# MLS, Malate synthase, Arabidopsis thaliana [Q9LZC3]

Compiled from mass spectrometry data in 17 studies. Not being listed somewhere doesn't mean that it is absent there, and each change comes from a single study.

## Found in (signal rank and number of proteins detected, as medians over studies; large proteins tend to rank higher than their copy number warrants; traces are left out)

seed	rank 140 of 1400 (3 studies, 63 to 190)
seedling	rank 290 of 4400 (8 studies, middle half 55 to 730)
dry seed	rank 250 of 2800 (1 study)

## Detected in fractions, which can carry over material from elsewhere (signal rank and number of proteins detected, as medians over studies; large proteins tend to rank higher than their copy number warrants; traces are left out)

hypocotyl, membranes	rank 33 of 910 (1 study)
seed, monosomes	rank 200 of 6300 (1 study)
seed, polysomes	rank 270 of 5300 (1 study)
hypocotyl, cytosol	rank 210 of 2900 (1 study)
cotyledon, soluble fraction	rank 510 of 1800 (1 study)

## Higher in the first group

26 h vs 6 h after imbibition — seeds of Arabidopsis thaliana Col-0 — 2x (n=3)
lon1-1 mutant vs wild type Col-0 — 8-day-old dark-grown seedlings of Arabidopsis thaliana — 3.2x (n=3)

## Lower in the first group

72 h vs 48 h after imbibition — seeds of Arabidopsis thaliana Col-0 — 1.6x (n=3)
24 h white light vs 0 h (etiolated) — whole seedlings of Arabidopsis thaliana Col-0 grown 3 days in the dark — 1.5x (n=3)
48 h white light vs 0 h (etiolated) — whole seedlings of Arabidopsis thaliana Col-0 grown 3 days in the dark — 2.7x (n=3)
72 h white light vs 0 h (etiolated) — whole seedlings of Arabidopsis thaliana Col-0 grown 3 days in the dark — 5.1x (n=3)
96 h white light vs 0 h (etiolated) — whole seedlings of Arabidopsis thaliana Col-0 grown 3 days in the dark — 6.8x (n=3)
nitrogen starvation vs control with nitrogen, in atg5 knockout — Arabidopsis thaliana plants — 2.8x (n=4)

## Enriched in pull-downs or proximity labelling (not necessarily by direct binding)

GFP-FREE1 pull-down vs GFP alone — anti-GFP pull-downs from Arabidopsis thaliana seedlings — quantified only in GFP-FREE1 (n=3)